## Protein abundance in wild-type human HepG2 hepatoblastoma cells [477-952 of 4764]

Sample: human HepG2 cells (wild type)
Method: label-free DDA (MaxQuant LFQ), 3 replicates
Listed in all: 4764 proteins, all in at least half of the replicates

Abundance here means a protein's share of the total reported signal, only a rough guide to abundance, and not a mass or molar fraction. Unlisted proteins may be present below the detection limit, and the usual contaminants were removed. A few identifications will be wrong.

Enoyl-CoA hydratase, mitochondrial (ECHS1): 0.044%; Alpha-actinin-1 (ACTN1): 0.044%; Plastin-3 (PLS3): 0.044%; Proteasome subunit alpha type-2 (PSMA2): 0.044%; Src substrate cortactin (CTTN): 0.044%; Non-selective voltage-gated ion channel VDAC3 (VDAC3): 0.044%; Guanine nucleotide-binding protein-like 3 (GNL3): 0.044%; High mobility group protein HMG-I/HMG-Y (HMGA1): 0.044%; Cytochrome c1, heme protein, mitochondrial (CYC1): 0.044%; Actin-related protein 3 (ACTR3): 0.044%; Proteasome subunit beta type-5 (PSMB5): 0.044%; Transforming protein RhoA (RHOA): 0.044%; Small nuclear ribonucleoprotein Sm D1 (SNRPD1): 0.044%; Surfeit locus protein 4 (SURF4): 0.043%; Procollagen galactosyltransferase 1 (COLGALT1): 0.043%; Eukaryotic translation initiation factor 6 (EIF6): 0.043%; Protein SEC13 homolog (SEC13): 0.043%; Large ribosomal subunit protein bL12m (MRPL12): 0.043%; Adenosylhomocysteinase (AHCY): 0.043%; Eukaryotic peptide chain release factor subunit 1 (ETF1): 0.043%; Prolyl endopeptidase (PREP): 0.043%; B-cell receptor-associated protein 31 (BCAP31): 0.043%; Retinoic acid-induced protein 3 (GPRC5A): 0.043%.
Succinate dehydrogenase [ubiquinone] flavoprotein subunit, mitochondrial (SDHA): 0.043%; Proteasome subunit beta type-7 (PSMB7): 0.043%; Hydroxyacyl-coenzyme A dehydrogenase, mitochondrial (HADH): 0.043%; Activator of 90 kDa heat shock protein ATPase homolog 1 (AHSA1): 0.042%; Cytoskeleton-associated protein 4 (CKAP4): 0.042%; Proteasome subunit beta type-3 (PSMB3): 0.042%; Proteasome subunit beta type-2 (PSMB2): 0.042%; Actin-related protein 2/3 complex subunit 4 (ARPC4): 0.042%; UV excision repair protein RAD23 homolog B (RAD23B): 0.042%; Bifunctional glutamate/proline--tRNA ligase (EPRS1): 0.042%; Argininosuccinate synthase (ASS1): 0.042%; Myeloid-derived growth factor (MYDGF): 0.042%; GMP synthase [glutamine-hydrolyzing] (GMPS): 0.042%; Dolichyl-diphosphooligosaccharide--protein glycosyltransferase 48 kDa subunit (DDOST): 0.041%; Caprin-1 (CAPRIN1): 0.041%; Zinc finger protein 638 (ZNF638): 0.041%; DNA replication licensing factor MCM7 (MCM7): 0.041%; Rotatin (RTTN): 0.041%; Sodium/potassium-transporting ATPase subunit beta-1 (ATP1B1): 0.041%; NHP2-like protein 1 (SNU13): 0.041%; DNA replication licensing factor MCM2 (MCM2): 0.041%; 17S U2 SnRNP complex component HTATSF1 (HTATSF1): 0.041%; Hsp90 co-chaperone Cdc37 (CDC37): 0.04%.
High mobility group protein B3 (HMGB3): 0.04%; Proteasome subunit beta type-1 (PSMB1): 0.04%; Peptidyl-prolyl cis-trans isomerase FKBP2 (FKBP2): 0.04%; Protein transport protein Sec61 subunit alpha isoform 1 (SEC61A1): 0.04%; Ras-related protein Rab-5C (RAB5C): 0.04%; F-actin-capping protein subunit alpha-1 (CAPZA1): 0.04%; NADH-cytochrome b5 reductase 3 (CYB5R3): 0.04%; Cytochrome c oxidase copper chaperone (COX17): 0.04%; Reticulon-3 (RTN3): 0.04%; Transcription factor BTF3 (BTF3): 0.04%; Proteasome subunit alpha type-4 (PSMA4): 0.039%; RNA-binding protein 39 (RBM39): 0.039%; Core histone macro-H2A.1 (MACROH2A1): 0.039%; RuvB-like 2 (RUVBL2): 0.039%; Spectrin alpha chain, non-erythrocytic 1 (SPTAN1): 0.039%; Ribosomal L1 domain-containing protein 1 (RSL1D1): 0.039%; Leucine-rich PPR motif-containing protein, mitochondrial (LRPPRC): 0.039%; Very-long-chain enoyl-CoA reductase (TECR): 0.039%; Deoxyuridine 5'-triphosphate nucleotidohydrolase, mitochondrial (DUT): 0.039%; CD59 glycoprotein (CD59): 0.039%; Cell surface glycoprotein MUC18 (MCAM): 0.039%; Large ribosomal subunit protein eL38 (RPL38): 0.039%; Nucleolar and coiled-body phosphoprotein 1 (NOLC1): 0.039%.
RRP12-like protein (RRP12): 0.039%; Myosin-9 (MYH9): 0.039%; U2 small nuclear ribonucleoprotein A' (SNRPA1): 0.038%; Putative heat shock protein HSP 90-beta 4 (HSP90AB4P): 0.038%; Elongin-C (ELOC): 0.038%; U1 small nuclear ribonucleoprotein A (SNRPA): 0.038%; Elongin-B (ELOB): 0.038%; Importin subunit alpha-3 (KPNA4): 0.038%; SRA stem-loop-interacting RNA-binding protein, mitochondrial (SLIRP): 0.038%; Protein RCC2 (RCC2): 0.038%; DNA replication licensing factor MCM3 (MCM3): 0.038%; Bone marrow stromal antigen 2 (BST2): 0.038%; Staphylococcal nuclease domain-containing protein 1 (SND1): 0.037%; Epidermal growth factor receptor (EGFR): 0.037%; Small nuclear ribonucleoprotein F (SNRPF): 0.037%; Importin-9 (IPO9): 0.037%; Ezrin (EZR): 0.037%; Dihydrolipoyllysine-residue acetyltransferase component of pyruvate dehydrogenase complex, mitochondrial (DLAT): 0.037%; Putative ribosomal protein eL39-like 5 (RPL39P5/RPL39): 0.037%; Aspartate--tRNA ligase, cytoplasmic (DARS1): 0.037%; Small nuclear ribonucleoprotein-associated proteins B and B' (SNRPB/SNRPN): 0.037%; Condensin-2 complex subunit D3 (NCAPD3): 0.037%; Sideroflexin-1 (SFXN1): 0.037%.
U1 small nuclear ribonucleoprotein C (SNRPC): 0.037%; THO complex subunit 4 (ALYREF): 0.036%; Ras-related protein Rab-14 (RAB14): 0.036%; rRNA 2'-O-methyltransferase fibrillarin (FBL): 0.036%; Valine--tRNA ligase (VARS1): 0.036%; Polyadenylate-binding protein 2 (PABPN1): 0.036%; Glutathione peroxidase 1 (GPX1): 0.036%; Acyl-CoA-binding protein (DBI): 0.036%; Protein DEK (DEK): 0.036%; Electron transfer flavoprotein subunit beta (ETFB): 0.036%; Protein FAM162A (FAM162A): 0.036%; Protein-L-isoaspartate(D-aspartate) O-methyltransferase (PCMT1): 0.036%; Ras GTPase-activating protein-binding protein 2 (G3BP2): 0.036%; Vesicle-associated membrane protein 2 (VAMP2): 0.036%; Translocator protein (TSPO): 0.036%; 6-phosphogluconate dehydrogenase, decarboxylating (PGD): 0.036%; Eukaryotic translation initiation factor 3 subunit B (EIF3B): 0.035%; ATP synthase F(0) complex subunit f, mitochondrial (ATP5MF): 0.035%; Small COPII coat GTPase SAR1A (SAR1A): 0.035%; NADH-ubiquinone oxidoreductase 75 kDa subunit, mitochondrial (NDUFS1): 0.035%; Cullin-associated NEDD8-dissociated protein 1 (CAND1): 0.035%; Cytochrome c oxidase subunit 7A2, mitochondrial (COX7A2): 0.035%, seen in 2 of 3; Fatty acid CoA ligase Acsl3 (ACSL3): 0.035%.
Nicotinamide N-methyltransferase (NNMT): 0.035%; Ras-related protein Rap-1b (RAP1B/RAP1BL): 0.035%; RNA cytosine C(5)-methyltransferase NSUN2 (NSUN2): 0.035%; Glycogen phosphorylase, liver form (PYGL): 0.035%; Jupiter microtubule associated homolog 1 (JPT1): 0.035%; Intestinal-type alkaline phosphatase (ALPI): 0.035%; Methionine--tRNA ligase, cytoplasmic (MARS1): 0.035%; Exportin-6 (XPO6): 0.035%; Coiled-coil-helix-coiled-coil-helix domain-containing protein 2 (CHCHD2/CHCHD2P9): 0.035%; Junction plakoglobin (JUP): 0.035%; Transportin-1 (TNPO1): 0.035%; NPC intracellular cholesterol transporter 2 (NPC2): 0.035%; Importin subunit alpha-1 (KPNA2): 0.035%; Kinectin (KTN1): 0.035%; ATP synthase F(0) complex subunit e, mitochondrial (ATP5ME): 0.035%; DNA replication licensing factor MCM6 (MCM6): 0.035%; Glutamate dehydrogenase 1, mitochondrial (GLUD1/GLUD2): 0.035%; 116 kDa U5 small nuclear ribonucleoprotein component (EFTUD2): 0.034%; Histone deacetylase 2 (HDAC2): 0.034%; ATP-dependent RNA helicase DDX1 (DDX1): 0.034%; Protein NDRG1 (NDRG1): 0.034%; ATP-dependent RNA helicase DDX39A (DDX39A): 0.034%; Methylosome protein WDR77 (WDR77): 0.034%.
Ubiquitin-conjugating enzyme E2 N (UBE2N/UBE2NL): 0.034%; Signal recognition particle 9 kDa protein (SRP9): 0.034%; Glutathione S-transferase Mu 3 (GSTM3): 0.034%; Proteasome subunit beta type-4 (PSMB4): 0.034%; Protein Niban 2 (NIBAN2): 0.034%; Serine-threonine kinase receptor-associated protein (STRAP): 0.034%; RNA ligase 1 (RLIG1): 0.034%; Importin-5 (IPO5): 0.034%; Transcriptional coactivator YAP1 (YAP1): 0.034%; Electrogenic aspartate/glutamate antiporter SLC25A13, mitochondrial (SLC25A13): 0.034%; Protein canopy homolog 2 (CNPY2): 0.034%; Ribonuclease inhibitor (RNH1): 0.034%; Protein numb homolog (NUMB): 0.034%; Serine/threonine-protein phosphatase 2A catalytic subunit alpha isoform (PPP2CA): 0.034%; Acetyl-CoA acetyltransferase, cytosolic (ACAT2): 0.034%; Programmed cell death protein 6 (PDCD6): 0.034%; Rab11 family-interacting protein 1 (RAB11FIP1): 0.034%; Chromobox protein homolog 3 (CBX3): 0.034%; HLA class I histocompatibility antigen, A alpha chain (HLA-A): 0.034%; eIF5-mimic protein 2 (BZW1): 0.034%; DNA topoisomerase 1 (TOP1): 0.033%; Solute carrier family 2, facilitated glucose transporter member 1 (SLC2A1): 0.033%; Pyruvate dehydrogenase E1 component subunit beta, mitochondrial (PDHB): 0.033%.
Acidic leucine-rich nuclear phosphoprotein 32 family member E (ANP32E): 0.033%; Protein arginine N-methyltransferase 1 (PRMT1): 0.033%; Microtubule-associated protein 4 (MAP4): 0.033%; Protein mago nashi homolog 2 (MAGOHB): 0.033%; Probable rRNA-processing protein EBP2 (EBNA1BP2): 0.033%; ADP-ribosylation factor 4 (ARF4): 0.033%; Delta(3,5)-Delta(2,4)-dienoyl-CoA isomerase, mitochondrial (ECH1): 0.033%; Ras-related C3 botulinum toxin substrate 1 (RAC1/RAC3/RAC2): 0.033%; Cytochrome c oxidase subunit NDUFA4 (NDUFA4): 0.033%; Perilipin-3 (PLIN3): 0.033%; Succinate dehydrogenase [ubiquinone] iron-sulfur subunit, mitochondrial (SDHB): 0.033%; Membrane-associated progesterone receptor component 1 (PGRMC1): 0.033%; Cysteine-rich protein 1 (CRIP1): 0.033%; Protein S100-A16 (S100A16): 0.033%; Acyl-coenzyme A thioesterase 13 (ACOT13): 0.033%; Tumor protein D54 (TPD52L2): 0.033%; MICOS complex subunit MIC60 (IMMT): 0.033%; BAR/IMD domain-containing adapter protein 2 (BAIAP2): 0.033%; Gamma-interferon-inducible lysosomal thiol reductase (IFI30): 0.033%; Protein arginine N-methyltransferase 5 (PRMT5): 0.032%; Lon protease homolog, mitochondrial (LONP1): 0.032%; NADH dehydrogenase [ubiquinone] iron-sulfur protein 3, mitochondrial (NDUFS3): 0.032%; Serpin B5 (SERPINB5): 0.032%.
Pre-mRNA-processing-splicing factor 8 (PRPF8): 0.032%; Transformer-2 protein homolog beta (TRA2B): 0.032%; Thyroid hormone receptor-associated protein 3 (THRAP3): 0.032%; Reticulocalbin-1 (RCN1): 0.032%; Lysosome-associated membrane glycoprotein 1 (LAMP1): 0.032%; Metalloreductase STEAP4 (STEAP4): 0.032%; Dihydropyrimidinase-related protein 2 (DPYSL2): 0.032%; Beta-2-microglobulin (B2M): 0.032%; Eukaryotic translation initiation factor 3 subunit A (EIF3A): 0.032%; Atlastin-3 (ATL3): 0.032%; Cleavage and polyadenylation specificity factor subunit 5 (NUDT21): 0.032%; Phosphoserine aminotransferase (PSAT1): 0.032%; Pyridoxal kinase (PDXK): 0.032%; Serine/arginine repetitive matrix protein 2 (SRRM2): 0.032%; Mitotic checkpoint protein BUB3 (BUB3): 0.032%; Apoptosis-inducing factor 1, mitochondrial (AIFM1): 0.032%; Mitochondrial 2-oxoglutarate/malate carrier protein (SLC25A11): 0.032%; Hypoxia up-regulated protein 1 (HYOU1): 0.032%; Sterol O-acyltransferase 1 (SOAT1): 0.032%; Dihydrolipoyl dehydrogenase, mitochondrial (DLD): 0.032%; Eukaryotic translation initiation factor 3 subunit G (EIF3G): 0.032%; CDGSH iron-sulfur domain-containing protein 1 (CISD1): 0.032%; Glutathione S-transferase omega-1 (GSTO1): 0.032%.
BUB3-interacting and GLEBS motif-containing protein ZNF207 (ZNF207): 0.032%; Importin-7 (IPO7): 0.032%; Poly [ADP-ribose] polymerase 1 (PARP1): 0.032%; F-actin-capping protein subunit beta (CAPZB): 0.031%; Alpha-centractin (ACTR1A): 0.031%; 26S proteasome regulatory subunit 4 (PSMC1): 0.031%; Trifunctional enzyme subunit beta, mitochondrial (HADHB): 0.031%; Succinyl-CoA:3-ketoacid coenzyme A transferase 1, mitochondrial (OXCT1): 0.031%; NADPH--cytochrome P450 reductase (POR): 0.031%; Septin-2 (SEPTIN2): 0.031%; Alanine--tRNA ligase, cytoplasmic (AARS1): 0.031%; Dynein light chain 2, cytoplasmic (DYNLL2): 0.031%; SAP domain-containing ribonucleoprotein (SARNP): 0.031%; RNA-binding protein 14 (RBM14): 0.031%; NAD(P)H dehydrogenase [quinone] 1 (NQO1): 0.031%; Transmembrane emp24 domain-containing protein 10 (TMED10): 0.031%; Inverted formin-2 (INF2): 0.031%; Stomatin-like protein 2, mitochondrial (STOML2): 0.031%; Glutathione reductase, mitochondrial (GSR): 0.031%; WD repeat-containing protein 1 (WDR1): 0.031%; GTP-binding protein 4 (GTPBP4): 0.031%; Complex I assembly factor ACAD9, mitochondrial (ACAD9): 0.031%; DNA replication licensing factor MCM5 (MCM5): 0.031%.
Sulfiredoxin-1 (SRXN1): 0.03%; Ornithine aminotransferase, mitochondrial (OAT): 0.03%; Transformer-2 protein homolog alpha (TRA2A): 0.03%; Coatomer subunit alpha (COPA): 0.03%; BRCA2 and CDKN1A-interacting protein (BCCIP): 0.03%; Delta-1-pyrroline-5-carboxylate synthase (ALDH18A1): 0.03%; Peptidyl-prolyl cis-trans isomerase FKBP3 (FKBP3): 0.03%; Carbonyl reductase [NADPH] 1 (CBR1): 0.03%; RNA-splicing ligase RtcB homolog (RTCB): 0.03%; Barrier-to-autointegration factor (BANF1): 0.03%; 26S proteasome regulatory subunit 7 (PSMC2): 0.03%; Cytochrome b-c1 complex subunit Rieske, mitochondrial (UQCRFS1/UQCRFS1P1): 0.03%; Procollagen-lysine,2-oxoglutarate 5-dioxygenase 1 (PLOD1): 0.03%; Polypeptide N-acetylgalactosaminyltransferase 2 (GALNT2): 0.03%; Cytoplasmic dynein 1 heavy chain 1 (DYNC1H1): 0.03%; D-dopachrome decarboxylase (DDT/DDTL): 0.03%; High mobility group protein B2 (HMGB2): 0.03%; Monocarboxylate transporter 1 (SLC16A1): 0.029%; Glycine--tRNA ligase (GARS1): 0.029%; WW domain-binding protein 11 (WBP11): 0.029%; 26S proteasome non-ATPase regulatory subunit 11 (PSMD11): 0.029%; Cysteine and histidine-rich domain-containing protein 1 (CHORDC1): 0.029%; PRA1 family protein 3 (ARL6IP5): 0.029%.
Coatomer subunit beta (COPB1): 0.029%; Myoferlin (MYOF): 0.029%; DnaJ homolog subfamily A member 1 (DNAJA1): 0.029%; Eukaryotic translation initiation factor 5 (EIF5): 0.029%; 26S proteasome non-ATPase regulatory subunit 2 (PSMD2): 0.029%; Dihydrolipoyllysine-residue succinyltransferase component of 2-oxoglutarate dehydrogenase complex, mitochondrial (DLST): 0.029%; Nucleolar protein 56 (NOP56): 0.029%; Proteasome activator complex subunit 3 (PSME3): 0.029%; Glucose-6-phosphate 1-dehydrogenase (G6PD): 0.029%; FAST kinase domain-containing protein 4 (TBRG4): 0.029%; Interleukin-18 (IL18): 0.029%; Flap endonuclease 1 (FEN1): 0.029%; Exportin-2 (CSE1L): 0.029%; AP-1 complex subunit beta-1 (AP1B1): 0.029%; NAD(P)H-hydrate epimerase (NAXE): 0.029%; Catechol O-methyltransferase (COMT): 0.029%; Peptidyl-prolyl cis-trans isomerase FKBP1A (FKBP1A): 0.028%; 26S proteasome regulatory subunit 10B (PSMC6): 0.028%; Signal recognition particle receptor subunit beta (SRPRB): 0.028%; Clathrin light chain B (CLTB): 0.028%; Cytochrome c oxidase subunit 6C (COX6C): 0.028%; Spectrin beta chain, non-erythrocytic 1 (SPTBN1): 0.028%; ATPase family AAA domain-containing protein 3B (ATAD3B): 0.028%.
Profilin-2 (PFN2): 0.028%; 26S proteasome regulatory subunit 6B (PSMC4): 0.028%; Ribose-phosphate pyrophosphokinase 1 (PRPS1): 0.028%; WASH complex subunit 5 (WASHC5): 0.028%; Isoleucine--tRNA ligase, cytoplasmic (IARS1): 0.028%; Tyrosine--tRNA ligase, cytoplasmic (YARS1): 0.028%; NADH dehydrogenase [ubiquinone] 1 alpha subcomplex subunit 5 (NDUFA5): 0.028%; Annexin A3 (ANXA3): 0.028%; Nuclear pore complex protein Nup155 (NUP155): 0.028%; Adipocyte plasma membrane-associated protein (APMAP): 0.028%; Aminoacyl tRNA synthase complex-interacting multifunctional protein 2 (AIMP2): 0.028%; U5 small nuclear ribonucleoprotein 200 kDa helicase (SNRNP200): 0.028%; Eukaryotic translation initiation factor 3 subunit J (EIF3J): 0.028%; Endoplasmic reticulum-Golgi intermediate compartment protein 1 (ERGIC1): 0.028%; Eukaryotic peptide chain release factor GTP-binding subunit ERF3A (GSPT1): 0.028%; Cullin-4A (CUL4A): 0.028%; AP-2 complex subunit beta (AP2B1): 0.028%; Transmembrane emp24 domain-containing protein 9 (TMED9): 0.028%; TAR DNA-binding protein 43 (TARDBP): 0.027%; Glutaminase kidney isoform, mitochondrial (GLS): 0.027%; 26S proteasome non-ATPase regulatory subunit 7 (PSMD7): 0.027%; Ubiquitin-conjugating enzyme E2 variant 2 (UBE2V2): 0.027%; Small ubiquitin-related modifier 1 (SUMO1): 0.027%.
Large ribosomal subunit protein uL11m (MRPL11): 0.027%; Nucleolar protein 58 (NOP58): 0.027%; Protein CutA (CUTA): 0.027%; Pyrroline-5-carboxylate reductase 2 (PYCR2): 0.027%; Septin-9 (SEPTIN9): 0.027%; Sorcin (SRI): 0.027%; ADP-sugar pyrophosphatase (NUDT5): 0.027%; UTP--glucose-1-phosphate uridylyltransferase (UGP2): 0.027%; Eukaryotic translation initiation factor 3 subunit C (EIF3C/EIF3CL): 0.027%; Neutral cholesterol ester hydrolase 1 (NCEH1): 0.027%; Endothelial differentiation-related factor 1 (EDF1): 0.027%; Catalase (CAT): 0.027%; Delta(24)-sterol reductase (DHCR24): 0.027%; Emerin (EMD): 0.027%; 7-dehydrocholesterol reductase (DHCR7): 0.027%; Clathrin light chain A (CLTA): 0.027%; Thiosulfate sulfurtransferase (TST): 0.027%; Prefoldin subunit 2 (PFDN2): 0.027%; Secretory carrier-associated membrane protein 3 (SCAMP3): 0.027%; Structural maintenance of chromosomes protein 2 (SMC2): 0.027%; Polyadenylate-binding protein 4 (PABPC4): 0.027%; Mitochondrial import inner membrane translocase subunit TIM44 (TIMM44): 0.026%; DNA (cytosine-5)-methyltransferase 1 (DNMT1): 0.026%.
Nuclear transport factor 2 (NUTF2): 0.026%; Eukaryotic translation initiation factor 3 subunit F (EIF3F): 0.026%; Peptidyl-prolyl cis-trans isomerase F, mitochondrial (PPIF): 0.026%; Nucleoprotein TPR (TPR): 0.026%; Syntaxin-4 (STX4): 0.026%; Heterogeneous nuclear ribonucleoprotein H2 (HNRNPH2): 0.026%; Tricarboxylate transport protein, mitochondrial (SLC25A1): 0.026%; Succinate--CoA ligase [ADP/GDP-forming] subunit alpha, mitochondrial (SUCLG1): 0.026%; Ubiquitin-conjugating enzyme E2 D3 (UBE2D3): 0.026%; Procollagen-lysine,2-oxoglutarate 5-dioxygenase 2 (PLOD2): 0.026%; Coatomer subunit epsilon (COPE): 0.026%; Transmembrane emp24 domain-containing protein 2 (TMED2): 0.026%; Coatomer subunit gamma-1 (COPG1): 0.026%; ATP-binding cassette sub-family B member 6 (ABCB6): 0.026%; SUMO-conjugating enzyme UBC9 (UBE2I): 0.026%; Ubiquilin-1 (UBQLN1): 0.026%; Lysosome-associated membrane glycoprotein 2 (LAMP2): 0.026%; S-phase kinase-associated protein 1 (SKP1): 0.026%; ATP-binding cassette sub-family E member 1 (ABCE1): 0.026%; Hypoxanthine-guanine phosphoribosyltransferase (HPRT1): 0.026%; 2-oxoglutarate dehydrogenase complex component E1 (OGDH): 0.026%; RNA-binding protein 3 (RBM3): 0.026%; Eukaryotic translation initiation factor 3 subunit H (EIF3H): 0.026%.
Podocalyxin (PODXL): 0.026%; CD81 antigen (CD81): 0.025%; Protein ERGIC-53 (LMAN1): 0.025%; Isocitrate dehydrogenase [NAD] subunit alpha, mitochondrial (IDH3A): 0.025%; MICOS complex subunit MIC19 (CHCHD3): 0.025%; 28S rRNA (cytosine(4447)-C(5))-methyltransferase (NOP2): 0.025%; Caldesmon (CALD1): 0.025%; Elongation factor Ts, mitochondrial (TSFM): 0.025%; Cytoplasmic FMR1-interacting protein 1 (CYFIP1): 0.025%; Succinate--CoA ligase [GDP-forming] subunit beta, mitochondrial (SUCLG2): 0.025%; Synaptic vesicle membrane protein VAT-1 homolog (VAT1): 0.025%; ATP-binding cassette sub-family F member 1 (ABCF1): 0.025%; Cytosolic acyl coenzyme A thioester hydrolase (ACOT7): 0.025%; Ubiquitin-conjugating enzyme E2 L3 (UBE2L3/UBE2L5): 0.025%; Multifunctional protein CAD (CAD): 0.025%; Protein phosphatase inhibitor 2 (PPP1R2/PPP1R2B): 0.025%; Pre-mRNA-splicing factor ATP-dependent RNA helicase DHX16 (DHX16): 0.025%; NADH dehydrogenase [ubiquinone] 1 alpha subcomplex subunit 2 (NDUFA2): 0.025%; Actin-related protein 2/3 complex subunit 1B (ARPC1B): 0.025%; Pyruvate carboxylase, mitochondrial (PC): 0.025%; NADH dehydrogenase [ubiquinone] 1 alpha subcomplex subunit 10, mitochondrial (NDUFA10): 0.025%; Programmed cell death protein 5 (PDCD5): 0.025%; Nuclear pore membrane glycoprotein 210 (NUP210): 0.025%.
Eukaryotic translation initiation factor 3 subunit D (EIF3D): 0.025%; 26S proteasome non-ATPase regulatory subunit 14 (PSMD14): 0.025%; ERO1-like protein alpha (ERO1A): 0.025%; Extended synaptotagmin-1 (ESYT1): 0.025%; ADP-ribosylation factor-like protein 6-interacting protein 1 (ARL6IP1): 0.025%; Thioredoxin-related transmembrane protein 1 (TMX1): 0.025%; Eukaryotic translation initiation factor 3 subunit K (EIF3K): 0.025%; Peroxisomal multifunctional enzyme type 2 (HSD17B4): 0.025%; Eukaryotic translation elongation factor 1 epsilon-1 (EEF1E1): 0.025%; Mitochondrial import inner membrane translocase subunit TIM50 (TIMM50): 0.025%; Aconitate hydratase, mitochondrial (ACO2): 0.025%; Ubiquitin carboxyl-terminal hydrolase 14 (USP14): 0.025%; Double-stranded RNA-specific adenosine deaminase (ADAR): 0.025%; 28 kDa heat- and acid-stable phosphoprotein (PDAP1): 0.024%; Protein S100-A13 (S100A13): 0.024%; Spermidine synthase (SRM): 0.024%; PDZ and LIM domain protein 1 (PDLIM1): 0.024%; Treacle protein (TCOF1): 0.024%; BLOC-2 complex member HPS6 (HPS6): 0.024%; RNA-binding protein EWS (EWSR1): 0.024%; H/ACA ribonucleoprotein complex subunit DKC1 (DKC1): 0.024%; N-alpha-acetyltransferase 50 (NAA50): 0.024%; U4/U6 small nuclear ribonucleoprotein Prp3 (PRPF3): 0.024%.
Fructose-bisphosphate aldolase C (ALDOC): 0.024%; Heterogeneous nuclear ribonucleoprotein U-like protein 2 (HNRNPUL2): 0.024%; 26S proteasome regulatory subunit 8 (PSMC5): 0.024%; Nicotinamide phosphoribosyltransferase (NAMPT): 0.024%; Kinesin-like protein KIF2A (KIF2A): 0.024%; Nuclear pore complex protein Nup98-Nup96 (NUP98): 0.024%; CD109 antigen (CD109): 0.024%; Heterogeneous nuclear ribonucleoprotein U-like protein 1 (HNRNPUL1): 0.024%; 6-phosphogluconolactonase (PGLS): 0.024%; HEAT repeat-containing protein 1 (HEATR1): 0.024%; Stearoyl-CoA desaturase (SCD): 0.024%; Tumor protein D52 (TPD52): 0.024%; Structural maintenance of chromosomes protein 4 (SMC4): 0.024%; Septin-7 (SEPTIN7): 0.024%; Eukaryotic translation initiation factor 1 (EIF1): 0.024%; Alkaline phosphatase, placental type (ALPP): 0.024%; 26S proteasome regulatory subunit 6A (PSMC3): 0.024%; Desmoglein-2 (DSG2): 0.024%; Casein kinase II subunit beta (CSNK2B): 0.024%; Constitutive coactivator of PPAR-gamma-like protein 1 (FAM120A): 0.024%; Glutaredoxin-3 (GLRX3): 0.024%; Ras-related protein Rab-8A (RAB8A): 0.024%; Ribosomal RNA small subunit methyltransferase NEP1 (EMG1): 0.024%.
LIM domain and actin-binding protein 1 (LIMA1): 0.024%; Cyclin-dependent kinase inhibitor 2A (CDKN2A): 0.024%; Far upstream element-binding protein 3 (FUBP3): 0.024%; Eukaryotic translation initiation factor 3 subunit E (EIF3E): 0.024%; Prostaglandin E synthase 2 (PTGES2): 0.024%; Hydroxysteroid dehydrogenase-like protein 2 (HSDL2): 0.024%; Histone H1.0 (H1-0): 0.024%; Protein jagunal homolog 1 (JAGN1): 0.024%; RNA-binding protein 25 (RBM25): 0.024%; Inner nuclear membrane protein Man1 (LEMD3): 0.024%; Bcl-2-associated transcription factor 1 (BCLAF1): 0.024%; Scavenger receptor class B member 1 (SCARB1): 0.023%; Actin-like protein 6A (ACTL6A): 0.023%; Enoyl-CoA delta isomerase 1, mitochondrial (ECI1): 0.023%; Cathepsin Z (CTSZ): 0.023%; Vesicle-trafficking protein SEC22b (SEC22B): 0.023%; Eukaryotic translation initiation factor 3 subunit L (EIF3L): 0.023%; Plasma membrane calcium-transporting ATPase 1 (ATP2B1): 0.023%; CTP synthase 1 (CTPS1): 0.023%; A-kinase anchor protein 8 (AKAP8): 0.023%; Quinone oxidoreductase (CRYZ): 0.023%; Protein RER1 (RER1): 0.023%; NADH dehydrogenase [ubiquinone] 1 beta subcomplex subunit 9 (NDUFB9): 0.023%.
Aminoacyl tRNA synthase complex-interacting multifunctional protein 1 (AIMP1): 0.023%; 26S proteasome non-ATPase regulatory subunit 1 (PSMD1): 0.023%; Very-long-chain (3R)-3-hydroxyacyl-CoA dehydratase 3 (HACD3): 0.023%; Serine--tRNA ligase, cytoplasmic (SARS1): 0.023%; Sterol-4-alpha-carboxylate 3-dehydrogenase, decarboxylating (NSDHL): 0.023%; Low molecular weight phosphotyrosine protein phosphatase (ACP1): 0.023%; Plexin-A1 (PLXNA1): 0.023%; Myb-binding protein 1A (MYBBP1A): 0.023%; Multifunctional methyltransferase subunit TRM112-like protein (TRMT112): 0.023%; Charged multivesicular body protein 4b (CHMP4B): 0.023%; Ubiquitin carboxyl-terminal hydrolase 5 (USP5): 0.023%; Sorting nexin-3 (SNX3): 0.023%; Ribosome-binding protein 1 (RRBP1): 0.023%; Serpin B6 (SERPINB6): 0.023%; DNA damage-binding protein 1 (DDB1): 0.023%; Tubulin beta-8 chain (TUBB8/TUBB8B): 0.023%; Heat shock 70 kDa protein 4L (HSPA4L): 0.023%; Glutamine amidotransferase-like class 1 domain-containing protein 3, mitochondrial (GATD3): 0.023%; 26S proteasome non-ATPase regulatory subunit 13 (PSMD13): 0.023%; Catenin alpha-1 (CTNNA1): 0.023%; Mitochondrial import receptor subunit TOM70 (TOMM70): 0.022%; Cathepsin D (CTSD): 0.022%; Probable ATP-dependent RNA helicase DDX46 (DDX46): 0.022%.
14-3-3 protein eta (YWHAH): 0.022%; Actin-related protein 2/3 complex subunit 2 (ARPC2): 0.022%; Radixin (RDX): 0.022%; Mitochondrial-processing peptidase subunit alpha (PMPCA): 0.022%; Actin-related protein 2 (ACTR2): 0.022%; Adenylate kinase isoenzyme 1 (AK1): 0.022%; RNA-binding protein 15 (RBM15): 0.022%; AP-2 complex subunit mu (AP2M1): 0.022%; Regulator of chromosome condensation (RCC1): 0.022%; Very long chain fatty acid elongase 1 (ELOVL1): 0.022%; Phenylalanine--tRNA ligase alpha subunit (FARSA): 0.022%; ADP-ribosylation factor-like protein 8B (ARL8B): 0.022%; Programmed cell death 6-interacting protein (PDCD6IP): 0.022%; mRNA turnover protein 4 homolog (MRTO4): 0.022%; G-rich sequence factor 1 (GRSF1): 0.022%; Putative RNA-binding protein Luc7-like 2 (LUC7L2): 0.022%.